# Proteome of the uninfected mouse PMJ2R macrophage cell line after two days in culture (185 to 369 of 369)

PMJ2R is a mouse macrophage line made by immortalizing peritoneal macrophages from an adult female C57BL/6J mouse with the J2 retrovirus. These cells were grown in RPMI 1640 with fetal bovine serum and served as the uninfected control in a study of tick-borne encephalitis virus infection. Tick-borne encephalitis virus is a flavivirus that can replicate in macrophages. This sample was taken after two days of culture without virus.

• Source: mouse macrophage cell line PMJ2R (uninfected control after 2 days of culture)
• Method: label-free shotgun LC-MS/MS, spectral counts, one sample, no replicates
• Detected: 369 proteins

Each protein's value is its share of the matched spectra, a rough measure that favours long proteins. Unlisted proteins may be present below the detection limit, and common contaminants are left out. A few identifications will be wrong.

| symbol | protein | abundance (%) |
| --- | --- | --- |
| Gstp1 | Glutathione S-transferase P 1 | 0.14 |
| Ptma | Prothymosin alpha | 0.14 |
| Rps20 | Small ribosomal subunit protein uS10 | 0.14 |
| Rpl26 | Large ribosomal subunit protein uL24 | 0.14 |
| Rps7 | Small ribosomal subunit protein eS7 | 0.14 |
| Rpl23a | Large ribosomal subunit protein uL23 | 0.14 |
| Rps25 | Small ribosomal subunit protein eS25 | 0.14 |
| Rpl8 | Large ribosomal subunit protein uL2 | 0.14 |
| Arhgdib | Rho GDP-dissociation inhibitor 2 | 0.14 |
| Lasp1 | LIM and SH3 domain protein 1 | 0.14 |
| Srsf7 | Serine/arginine-rich splicing factor 7 | 0.14 |
| Aprt | Adenine phosphoribosyltransferase | 0.14 |
| Rac1 | Ras-related C3 botulinum toxin substrate 1 | 0.14 |
| Mdh1 | Malate dehydrogenase, cytoplasmic | 0.14 |
| Lmnb1 | Lamin-B1 | 0.14 |
| Rpl7 | Large ribosomal subunit protein uL30 | 0.14 |
| Mtco2 | Cytochrome c oxidase subunit 2 | 0.14 |
| Nolc1 | Nucleolar and coiled-body phosphoprotein 1 | 0.14 |
| Ywhab | 14-3-3 protein beta/alpha | 0.14 |
| Eif2s3x | Eukaryotic translation initiation factor 2 subunit 3, X-linked | 0.14 |
| Iqgap1 | Ras GTPase-activating-like protein IQGAP1 | 0.14 |
| Uqcrc1 | Cytochrome b-c1 complex subunit 1, mitochondrial | 0.14 |
| Atic | Bifunctional purine biosynthesis protein ATIC | 0.14 |
| Vwa5a | von Willebrand factor A domain-containing protein 5A | 0.14 |
| Taldo1 | Transaldolase | 0.14 |
| Slc25a3 | Solute carrier family 25 member 3 | 0.14 |
| Atp1a1 | Sodium/potassium-transporting ATPase subunit alpha-1 | 0.14 |
| Eprs1 | Bifunctional glutamate/proline--tRNA ligase | 0.14 |
| Flna | Filamin-A | 0.14 |
| Rpl27 | Large ribosomal subunit protein eL27 | 0.14 |
| Cand1 | Cullin-associated NEDD8-dissociated protein 1 | 0.14 |
| Ddx5 | Probable ATP-dependent RNA helicase DDX5 | 0.14 |
| Cct5 | T-complex protein 1 subunit epsilon | 0.14 |
| Ptpn6 | Tyrosine-protein phosphatase non-receptor type 6 | 0.14 |
| Cct7 | T-complex protein 1 subunit eta | 0.14 |
| Rpl3 | Large ribosomal subunit protein uL3 | 0.14 |
| Pdha1 | Pyruvate dehydrogenase E1 component subunit alpha, somatic form, mitochondrial | 0.14 |
| Ruvbl1 | RuvB-like 1 | 0.14 |
| Cdc42 | Cell division control protein 42 homolog | 0.14 |
| Calr | Calreticulin | 0.14 |
| Eif5a | Eukaryotic translation initiation factor 5A-1 | 0.11 |
| Rpl18a | Large ribosomal subunit protein eL20 | 0.11 |
| Rps14 | Small ribosomal subunit protein uS11 | 0.11 |
| Pcbp1 | Poly(rC)-binding protein 1 | 0.11 |
| Cdc37 | Hsp90 co-chaperone Cdc37 | 0.11 |
| Rps17 | Small ribosomal subunit protein eS17 | 0.11 |
| Anxa4 | Annexin A4 | 0.11 |
| Rpl13 | Large ribosomal subunit protein eL13 | 0.11 |
| Fus | RNA-binding protein FUS | 0.11 |
| Rps12 | Small ribosomal subunit protein eS12 | 0.11 |
| Srsf2 | Serine/arginine-rich splicing factor 2 | 0.11 |
| Sf3b3 | Splicing factor 3B subunit 3 | 0.11 |
| Aifm1 | Apoptosis-inducing factor 1, mitochondrial | 0.11 |
| Ruvbl2 | RuvB-like 2 | 0.11 |
| Psma8 | Proteasome subunit alpha type-8 | 0.11 |
| Arl8b | ADP-ribosylation factor-like protein 8B | 0.11 |
| Park7 | Parkinson disease protein 7 homolog | 0.11 |
| Eif2s2 | Eukaryotic translation initiation factor 2 subunit 2 | 0.11 |
| Rpn1 | Dolichyl-diphosphooligosaccharide--protein glycosyltransferase subunit 1 | 0.11 |
| Slc25a12 | Electrogenic aspartate/glutamate antiporter SLC25A12, mitochondrial | 0.11 |
| Tnpo1 | Transportin-1 | 0.11 |
| Mtdh | Protein LYRIC | 0.11 |
| Lgals1 | Galectin-1 | 0.11 |
| Naca | Nascent polypeptide-associated complex subunit alpha | 0.11 |
| Arpc4 | Actin-related protein 2/3 complex subunit 4 | 0.11 |
| Nsun2 | RNA cytosine C(5)-methyltransferase NSUN2 | 0.11 |
| Anxa1 | Annexin A1 | 0.11 |
| Rps9 | Small ribosomal subunit protein uS4 | 0.11 |
| Glud1 | Glutamate dehydrogenase 1, mitochondrial | 0.11 |
| Ptbp1 | Polypyrimidine tract-binding protein 1 | 0.11 |
| Rplp0 | Large ribosomal subunit protein uL10 | 0.11 |
| Rps16 | Small ribosomal subunit protein uS9 | 0.11 |
| Sod2 | Superoxide dismutase [Mn], mitochondrial | 0.11 |
| Pdia4 | Protein disulfide-isomerase A4 | 0.11 |
| Anp32a | Acidic leucine-rich nuclear phosphoprotein 32 family member A | 0.11 |
| Trap1 | Heat shock protein 75 kDa, mitochondrial | 0.11 |
| S100a4 | Protein S100-A4 | 0.11 |
| Kpnb1 | Importin subunit beta-1 | 0.11 |
| Psme1 | Proteasome activator complex subunit 1 | 0.11 |
| Mat2a | S-adenosylmethionine synthase isoform type-2 | 0.11 |
| Lbr | Delta(14)-sterol reductase LBR | 0.11 |
| Rpl12 | Large ribosomal subunit protein uL11 | 0.11 |
| Tufm | Elongation factor Tu, mitochondrial | 0.11 |
| Gars1 | Glycine--tRNA ligase | 0.11 |
| Nars1 | Asparagine--tRNA ligase, cytoplasmic | 0.11 |
| Dars1 | Aspartate--tRNA ligase, cytoplasmic | 0.11 |
| Tpm3-rs7 | Tropomyosin 3, related sequence 7 | 0.11 |
| Rab10 | Ras-related protein Rab-10 | 0.11 |
| Nme2 | Nucleoside diphosphate kinase B | 0.11 |
| Hnrnpc | Heterogeneous nuclear ribonucleoproteins C1/C2 | 0.11 |
| Akr1a1 | Aldo-keto reductase family 1 member A1 | 0.11 |
| Prmt1 | Protein arginine N-methyltransferase 1 | 0.11 |
| Inpp5d | Phosphatidylinositol 3,4,5-trisphosphate 5-phosphatase 1 | 0.11 |
| Tars1 | Threonine--tRNA ligase 1, cytoplasmic | 0.11 |
| Eif4b | Eukaryotic translation initiation factor 4B | 0.11 |
| Sfxn1 | Sideroflexin-1 | 0.083 |
| Psma5 | Proteasome subunit alpha type-5 | 0.083 |
| Ctsz | Cathepsin Z | 0.083 |
| Clic1 | Chloride intracellular channel protein 1 | 0.083 |
| Galk1 | Galactokinase | 0.083 |
| Usp14 | Ubiquitin carboxyl-terminal hydrolase 14 | 0.083 |
| Hyou1 | Hypoxia up-regulated protein 1 | 0.083 |
| Ddx21 | Nucleolar RNA helicase 2 | 0.083 |
| Cs | Citrate synthase, mitochondrial | 0.083 |
| Uqcrfs1 | Cytochrome b-c1 complex subunit Rieske, mitochondrial | 0.083 |
| Sdhb | Succinate dehydrogenase [ubiquinone] iron-sulfur subunit, mitochondrial | 0.083 |
| Tubb4b | Tubulin beta-4B chain | 0.083 |
| Psat1 | Phosphoserine aminotransferase | 0.083 |
| Hadhb | Trifunctional enzyme subunit beta, mitochondrial | 0.083 |
| Raf1 | RAF proto-oncogene serine/threonine-protein kinase | 0.083 |
| Rps24 | Small ribosomal subunit protein eS24 | 0.083 |
| Gsto1 | Glutathione S-transferase omega-1 | 0.083 |
| Sub1 | Activated RNA polymerase II transcriptional coactivator p15 | 0.083 |
| Pycr2 | Pyrroline-5-carboxylate reductase 2 | 0.083 |
| Etfb | Electron transfer flavoprotein subunit beta | 0.083 |
| Snu13 | NHP2-like protein 1 | 0.083 |
| Rpl11 | Large ribosomal subunit protein uL5 | 0.083 |
| St13 | Hsc70-interacting protein | 0.083 |
| Fubp1 | Far upstream element-binding protein 1 | 0.083 |
| Aimp2 | Aminoacyl tRNA synthase complex-interacting multifunctional protein 2 | 0.083 |
| Rpl24 | Large ribosomal subunit protein eL24 | 0.083 |
| Syncrip | Heterogeneous nuclear ribonucleoprotein Q | 0.083 |
| Gdi2 | Rab GDP dissociation inhibitor beta | 0.083 |
| Prdx2 | Peroxiredoxin-2 | 0.083 |
| Q3TVP0 | High mobility group protein HMG-I/HMG-Y | 0.083 |
| Rpl22 | Large ribosomal subunit protein eL22 | 0.083 |
| Rps10 | Small ribosomal subunit protein eS10 | 0.083 |
| Snrpd1 | Small nuclear ribonucleoprotein Sm D1 | 0.083 |
| Rps23 | Small ribosomal subunit protein uS12 | 0.083 |
| Actr2 | Actin-related protein 2 | 0.083 |
| Slc16a1 | Monocarboxylate transporter 1 | 0.083 |
| Arsb | Arylsulfatase B | 0.083 |
| Rpl29 | Large ribosomal subunit protein eL29 | 0.083 |
| Prdx3 | Thioredoxin-dependent peroxide reductase, mitochondrial | 0.083 |
| Ubxn1 | UBX domain-containing protein 1 | 0.083 |
| H1-0 | Histone H1.0 | 0.083 |
| Sh3bgrl3 | SH3 domain-binding glutamic acid-rich-like protein 3 | 0.083 |
| Idh2 | Isocitrate dehydrogenase [NADP], mitochondrial | 0.083 |
| Capzb | F-actin-capping protein subunit beta | 0.083 |
| Rpl28 | Large ribosomal subunit protein eL28 | 0.083 |
| Rab5c | Ras-related protein Rab-5C | 0.083 |
| Scp2 | Sterol carrier protein 2 | 0.083 |
| Fkbp4 | Peptidyl-prolyl cis-trans isomerase FKBP4 | 0.083 |
| Nap1l1 | Nucleosome assembly protein 1-like 1 | 0.083 |
| Eif3a | Eukaryotic translation initiation factor 3 subunit A | 0.083 |
| Pfkl | ATP-dependent 6-phosphofructokinase, liver type | 0.083 |
| Gusb | Beta-glucuronidase | 0.083 |
| Tcea1 | Transcription elongation factor A protein 1 | 0.083 |
| Gstm1 | Glutathione S-transferase Mu 1 | 0.083 |
| Ctsb | Cathepsin B | 0.083 |
| Rpl35a | Large ribosomal subunit protein eL33 | 0.083 |
| Nudc | Nuclear migration protein nudC | 0.083 |
| C1qbp | Complement component 1 Q subcomponent-binding protein, mitochondrial | 0.083 |
| Anxa3 | Annexin A3 | 0.083 |
| Dhx15 | ATP-dependent RNA helicase DHX15 | 0.083 |
| Prkcsh | Glucosidase 2 subunit beta | 0.083 |
| Osbpl8 | Oxysterol-binding protein-related protein 8 | 0.083 |
| Sfpq | Splicing factor, proline- and glutamine-rich | 0.083 |
| Ywhah | 14-3-3 protein eta | 0.083 |
| Rpl9 | Large ribosomal subunit protein uL6 | 0.083 |
| Abce1 | ATP-binding cassette sub-family E member 1 | 0.083 |
| Eif4a3 | Eukaryotic initiation factor 4A-III | 0.083 |
| Ppp1ca | Serine/threonine-protein phosphatase PP1-alpha catalytic subunit | 0.083 |
| Idh3b | Isocitrate dehydrogenase | 0.083 |
| Rnpep | Aminopeptidase B | 0.083 |
| Ero1a | ERO1-like protein alpha | 0.083 |
| Lonp1 | Lon protease homolog, mitochondrial | 0.083 |
| Immt | MICOS complex subunit Mic60 | 0.083 |
| Dlat | Dihydrolipoyllysine-residue acetyltransferase component of pyruvate dehydrogenase complex, mitochondrial | 0.083 |
| Ppp2r1a | Serine/threonine-protein phosphatase 2A 65 kDa regulatory subunit A alpha isoform | 0.083 |
| Rpl10 | Large ribosomal subunit protein uL16 | 0.083 |
| Srm | Spermidine synthase | 0.083 |
| Tpd52 | Tumor protein D52 | 0.083 |
| Vdac1 | Non-selective voltage-gated ion channel VDAC1 | 0.083 |
| Ddb1 | DNA damage-binding protein 1 | 0.083 |
| Khsrp | Far upstream element-binding protein 2 | 0.083 |
| Myl12b | Myosin regulatory light chain 12B | 0.083 |
| Bax | Apoptosis regulator BAX | 0.083 |
| Anxa7 | Annexin A7 | 0.083 |
| Anpep | Aminopeptidase N | 0.083 |
| Vasp | Vasodilator-stimulated phosphoprotein | 0.083 |
| Eif4e | Eukaryotic translation initiation factor 4E | 0.083 |
| Rps26 | Small ribosomal subunit protein eS26 | 0.083 |
| Rap1a | Ras-related protein Rap-1A | 0.083 |
| Suclg2 | Succinate--CoA ligase [GDP-forming] subunit beta, mitochondrial | 0.083 |